Title: KIN11 (SNF1-related protein kinase catalytic subunit alpha KIN11) in Arabidopsis thaliana [P92958]

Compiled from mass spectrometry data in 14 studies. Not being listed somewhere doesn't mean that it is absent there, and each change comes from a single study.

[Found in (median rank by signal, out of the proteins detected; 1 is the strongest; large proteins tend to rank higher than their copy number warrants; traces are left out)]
root	#2400 of 7100 (4 studies, 2000 to 4000)
seed	#3000 of 7800 (1 study)
seedling	#3500 of 6100 (3 studies, 3300 to 3600)
whole plant	#4600 of 8500 (2 studies, 3800 to 5400)

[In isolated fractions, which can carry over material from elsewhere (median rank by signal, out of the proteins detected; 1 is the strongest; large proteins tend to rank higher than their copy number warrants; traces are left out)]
seed, polysomes	#1400 of 6400 (1 study)

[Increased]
seeds of Arabidopsis thaliana accession Cvi-0 | imbibed (48 h) vs after-ripened seeds, monosomal fraction | 2.6× (n=3)
whole Arabidopsis thaliana plants | var1-1 mutant vs wild type, under cold stress at 12 °C | 1.9× (n=3)
Arabidopsis thaliana Col-0 plants | nitrogen starvation vs control with nitrogen | 2.9× (n=4)
Arabidopsis thaliana plants | nitrogen starvation vs control with nitrogen, in atg5 knockout | 3× (n=4)

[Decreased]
Arabidopsis thaliana Col-0 plants | carbon starvation vs control with carbon | 1.9× (n=4)

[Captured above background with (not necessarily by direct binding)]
anti-GFP pull-downs from Arabidopsis thaliana seedlings | GFP-FREE1 pull-down vs GFP alone | quantified only in GFP-FREE1 (n=3)
streptavidin pull-downs from 7-day-old Arabidopsis thaliana seedlings expressing TurboID-Venus-ROP6 vs streptavidin pull-downs from 7-day-old Arabidopsis thaliana seedlings expressing TurboID-YFP | TurboID-ROP6 pull-down vs TurboID-YFP alone, both mock-treated | quantified only in ROP6 mock (n=3)